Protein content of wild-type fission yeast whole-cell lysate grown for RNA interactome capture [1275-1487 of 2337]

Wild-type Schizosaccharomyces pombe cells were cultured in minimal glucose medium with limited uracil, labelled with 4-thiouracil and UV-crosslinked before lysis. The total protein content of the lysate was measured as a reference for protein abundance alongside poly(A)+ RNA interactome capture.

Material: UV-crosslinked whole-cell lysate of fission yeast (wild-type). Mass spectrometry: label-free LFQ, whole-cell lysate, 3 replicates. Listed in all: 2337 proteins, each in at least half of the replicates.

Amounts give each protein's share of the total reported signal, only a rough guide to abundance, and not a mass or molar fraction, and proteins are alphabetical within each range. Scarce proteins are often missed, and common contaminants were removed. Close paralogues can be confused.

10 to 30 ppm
gene name,protein name
ain1,Alpha-actinin-like protein 1
alp31,Tubulin-specific chaperone A
apq12,Nuclear membrane organization protein apq12
asp1,Inositol hexakisphosphate and diphosphoinositol-pentakisphosphate kinase
atp14,"ATP synthase subunit H, mitochondrial"
ats1,N-acetyltransferase ats1
bem46,Protein bem46
bgs4,"1,3-beta-glucan synthase component bgs4"
bot1,Small ribosomal subunit protein mS45
bpl1,Biotin--protein ligase
brl2,E3 ubiquitin-protein ligase brl2
brr2,Pre-mRNA-splicing factor brr2
brx1,Ribosome biogenesis protein brx1
bur6,Transcription regulator complex subunit bur6
bzz1,Protein BZZ1
car1,Arginase
cdc31,Cell division control protein 31
cdc73,Cell division control protein 73
cho2,Phosphatidylethanolamine N-methyltransferase
ckb1,Casein kinase II subunit beta
clr6,Histone deacetylase clr6
cox1,Cytochrome c oxidase subunit 1
cpd1,tRNA (adenine(58)-N(1))-methyltransferase catalytic subunit trm61
cul1,Cullin-1
cwg2,Geranylgeranyl transferase type-1 subunit beta
cys12,Cysteine synthase 2
dbp3,ATP-dependent RNA helicase dbp3
did2,Vacuolar protein-sorting-associated protein 46
dnt1,Nucleolar protein dnt1
dtd1,D-aminoacyl-tRNA deacylase
duc1,DUF1769 family protein duc1
ebp2,Probable rRNA-processing protein ebp2
ecm14,Inactive metallocarboxypeptidase ecm14
emp24,Endosomal protein P24B
erg2,C-8 sterol isomerase erg2
erg8,Phosphomevalonate kinase
erm1,Putative endoplasmic reticulum metallopeptidase 1
ero12,ERO1-like protein 2
etp1,Heme A synthase-mitochondrial ferredoxin fusion protein
etr1,"Enoyl-[acyl-carrier-protein] reductase, mitochondrial"
fft2,ATP-dependent helicase fft2
fsf1,Sideroflexin fsf1
gcd10,tRNA (adenine(58)-N(1))-methyltransferase non-catalytic subunit trm6
gcn1,eIF-2-alpha kinase activator gcn1
hal4,Serine/threonine-protein kinase hal4
has1,ATP-dependent RNA helicase has1
isa2,Iron-sulfur assembly protein 2
kri1,Protein kri1
los1,Exportin-T
lsm6,LSM complex subunit lsm6
ltv1,Protein LTV1
mcm6,DNA replication licensing factor mcm6
mog1,Nuclear import protein mog1
mra1,Ribosomal RNA small subunit methyltransferase mra1
mrd1,Multiple RNA-binding domain-containing protein 1
mrp4,Small ribosomal subunit protein uS2m
mrp5,Small ribosomal subunit protein uS5m
mtr1,Ribosome quality control complex subunit 2
mtx1,Metaxin-1
mug161,CWF19-like protein mug161
mug190,Meiotically up-regulated gene 190 protein
mug191,Meiotically up-regulated gene 191 protein
mug70,Meiotically up-regulated gene 70 protein
nas2,Probable 26S proteasome regulatory subunit p27
nbp35,Cytosolic Fe-S cluster assembly factor nbp35
new16,Cytochrome c oxidase subunit 6B-like protein new16
nog2,Nucleolar GTP-binding protein 2
nop14,Probable nucleolar complex protein 14
nrd1,Negative regulator of differentiation 1
nrf1,Vacuolar transporter chaperone complex subunit 1
nup82,Nucleoporin nup82
nup85,Nucleoporin nup85
oaa1,"Oxaloacetate tautomerase oaa1, mitochondrial"
opy1,Pleckstrin homology domain protein opy1
pab2,Polyadenylate-binding protein 2
par1,Serine/threonine-protein phosphatase 2A 56 kDa regulatory subunit delta 1 isoform
pbn1,Protein pbn1
pdc2,Deadenylation-dependent mRNA-decapping factor pdc2
phb2,Prohibitin-2
pnu1,"Nuclease 1, mitochondrial"
ppb1,Serine/threonine-protein phosphatase 2B catalytic subunit
ppk29,Serine/threonine-protein kinase ppk29
ppn1,Endopolyphosphatase
prp2,Splicing factor U2AF 59 kDa subunit
prp40,Pre-mRNA-processing protein prp40
prp43,Probable pre-mRNA-splicing factor ATP-dependent RNA helicase prp43
psh3,Secretory component protein psh3
pst1,Paired amphipathic helix protein pst1
ptc2,Protein phosphatase 2C homolog 2
puf6,Pumilio homology domain family member 6
pus1,tRNA pseudouridine synthase 1
pus7,Multisubstrate pseudouridine synthase 7
pzh1,Serine/threonine-protein phosphatase PP-Z
qtr2,Queuine tRNA-ribosyltransferase accessory subunit 2
ras1,Ras-like protein 1
rcf2,Respiratory supercomplex factor 2 homolog C1565.01
ret3,Probable coatomer subunit zeta
rfc3,Replication factor C subunit 3
rfc4,Replication factor C subunit 4
rlp7,Large ribosomal subunit protein uL30A
rpb11,DNA-directed RNA polymerase II subunit RPB11
rpb5,"DNA-directed RNA polymerases I, II, and III subunit RPABC1"
rpb6,"DNA-directed RNA polymerases I, II, and III subunit RPABC2"
rpb8,"DNA-directed RNA polymerases I, II, and III subunit RPABC3"
rpl29,Large ribosomal subunit protein eL29
rpp202,Large ribosomal subunit protein P2B
rqc1,Ribosome quality control complex subunit 1
rrd2,Serine/threonine-protein phosphatase 2A activator 2
rrp3,ATP-dependent rRNA helicase rrp3
rsm23,Small ribosomal subunit protein mS29
rss1,Heterochromatin silencing protein rss1
scs7,Ceramide very long chain fatty acid hydroxylase scs7
sec28,Probable coatomer subunit epsilon
sec63,Translocation protein sec63
sec65,Signal recognition particle sec65 subunit
sec72,ADP-ribosylation factor guanine nucleotide-exchange factor sec72
sim3,NASP-related protein sim3
slt1,Protein slt1
smd2,Small nuclear ribonucleoprotein Sm D2
snr1,Small ribosomal subunit protein mS47
SPAC1071.05,Histidine protein methyltransferase 1
SPAC10F6.17c,Protein phosphatase 2C homolog C10F6.17c
SPAC12B10.02c,Uncharacterized protein C12B10.02c
SPAC13C5.05c,Phosphoacetylglucosamine mutase 1
SPAC13G6.09,Uncharacterized protein C13G6.09
SPAC1527.03,Uncharacterized HTH La-type RNA-binding protein C1527.03
SPAC1565.05,Uncharacterized protein C1565.05
SPAC15A10.07,Uncharacterized protein C15A10.07
SPAC17C9.11c,Uncharacterized protein C17C9.11c
SPAC17G6.11c,Uncharacterized beta-glucan synthesis-associated protein C17G6.11c
SPAC17H9.07,Uncharacterized protein C17H9.07
SPAC227.05,Probable prefoldin subunit 4
SPAC227.14,Putative uridine kinase C227.14
SPAC22A12.14c,BSD domain-containing protein C22A12.14c
SPAC23A1.09,Uncharacterized RNA-binding protein C23A1.09
SPAC23D3.16,Uncharacterized protein C23D3.16
SPAC25B8.09,Uncharacterized methyltransferase C25B8.09
SPAC2F3.11,Putative exopolyphosphatase
SPAC2F3.16,Uncharacterized RING finger protein C2F3.16
SPAC30D11.14c,Uncharacterized protein C30D11.14c
SPAC3A12.13c,Probable eukaryotic translation initiation factor 3 subunit J
SPAC4F10.18,Uncharacterized WD repeat-containing protein C4F10.18
SPAC4H3.09,"Putative acyl carrier protein, mitochondrial"
SPAC644.16,Uncharacterized RNA-binding protein C644.16
SPAC732.02c,"Probable fructose-2,6-bisphosphatase C732.02c"
SPAC8E11.04c,Acyl-protein thioesterase 1
SPAC926.08c,Ribosome production factor 2 homolog
SPAC9E9.04,Uncharacterized protein C9E9.04
SPAPB17E12.14c,Probable 6-phosphofructo-2-kinase PB17E12.14c
SPAPB1A10.13,Uncharacterized protein PB1A10.13
SPAPB2B4.07,Uncharacterized protein PB2B4.07
SPBC115.03,Uncharacterized oxidoreductase C115.03
SPBC1683.02,Uncharacterized deaminase C1683.02
SPBC16D10.01c,Probable assembly chaperone of rpl4
SPBC16G5.07c,Uncharacterized protein C16G5.07c
SPBC1773.03c,Uncharacterized aminotransferase C1771.03c
SPBC17D11.08,Uncharacterized WD repeat-containing protein C17D11.08
SPBC19F5.03,Uncharacterized protein C19F5.03
SPBC19F8.05,Small ribosomal subunit protein mS26
SPBC26H8.12,Putative holocytochrome-c synthase
SPBC27.01c,PGA2-homolog C27.01c
SPBC337.03,UPF0400 protein C337.03
SPBC3D6.12,Uncharacterized WD repeat-containing protein C3D6.12
SPBC3E7.11c,Uncharacterized J domain-containing protein C3E7.11c
SPBC725.03,Uncharacterized protein C725.03
SPBC83.13,Uncharacterized mitochondrial carrier C83.13
SPBP16F5.05c,Ankyrin repeat-containing protein P16F5.05c
SPBP35G2.02,PITH domain-containing protein P35G2.02
SPBP35G2.14,Pumilio domain-containing protein P35G2.14
SPBP8B7.23,Uncharacterized RING finger protein P8B7.23
SPCC126.12,Protein NIF3 homolog
SPCC1682.09c,Uncharacterized mitochondrial carrier C1682.09c
SPCC1739.06c,Probable uroporphyrinogen-III C-methyltransferase
SPCC1840.07c,Uncharacterized protein C1840.07c
SPCC24B10.04,Uncharacterized protein C24B10.04
SPCC63.06,Uncharacterized WD repeat-containing protein C63.06
SPCC825.01,Uncharacterized ABC transporter ATP-binding protein C825.01
SPCP1E11.10,Ankyrin repeat-containing protein P1E11.10
spn4,Septin homolog spn4
spp1,DNA primase small subunit
srk1,Serine/threonine-protein kinase srk1
srp14,Signal recognition particle subunit srp14
srp68,Signal recognition particle subunit srp68
srx1,Sulfiredoxin
sss1,Probable protein transport protein Sec61 subunit gamma
stp1,Low molecular weight phosphotyrosine protein phosphatase
syo2,Armadillo repeat protein involved in nucleocytoplasmic transport Syo2
taf10,SAGA complex/transcription factor TFIID complex subunit Taf10
taf9,SAGA complex/transcription factor TFIID complex subunit Taf9
tam1,Uncharacterized protein tam1
tam8,Uncharacterized protein tam8
tea1,Tip elongation aberrant protein 1
tif452,Eukaryotic translation initiation factor 4E-2
tim10,Mitochondrial import inner membrane translocase subunit tim10
tip1,Tip elongation protein 1
tlg1,t-SNARE affecting a late Golgi compartment protein 1
tma20,Translation machinery-associated protein 20
tmp1,Thymidylate kinase
tom5,Mitochondrial import receptor subunit tom5
tpr1,Tetratricopeptide repeat protein 1
trm10,tRNA (guanine(9)-N1)-methyltransferase
trm82,tRNA (guanine-N(7)-)-methyltransferase non-catalytic subunit trm82
tsr1,Ribosome biogenesis protein tsr1
tts1,Tetra-spanning protein 1
uap1,Probable UDP-N-acetylglucosamine pyrophosphorylase
ubc1,Ubiquitin-conjugating enzyme E2 1
ucp7,UBA domain-containing protein 7
usp107,U1 snRNP-associated protein usp107
usp108,U1 snRNP-associated protein usp108
utr4,Enolase-phosphatase E1
wsp1,Actin-binding protein wsp1
ypt71,Ypt/Rab-type GTPase ypt71
ytm1,Ribosome biogenesis protein ytm1